AT10158p (mri) in Drosophila melanogaster

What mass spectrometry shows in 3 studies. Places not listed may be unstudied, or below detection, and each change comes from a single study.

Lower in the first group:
* Virilizer knockdown vs lacZ control knockdown, in Drosophila S2R+ cells: 1.5x (n=4)

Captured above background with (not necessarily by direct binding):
* meta-loop anchor L34_A42 DNA vs control DNA pull-down, in DNA pull-downs of in vitro assembled chromatin from Drosophila melanogaster embryo extract incubated with adult head nuclear extract: 2.8x (n=3)
* detour:GFP pull-down vs GFP alone, in anti-GFP pull-downs from Drosophila S2 cells vs anti-GFP pull-downs from Drosophila S2 cells expressing GFP: quantified only in detour:GFP (n=3)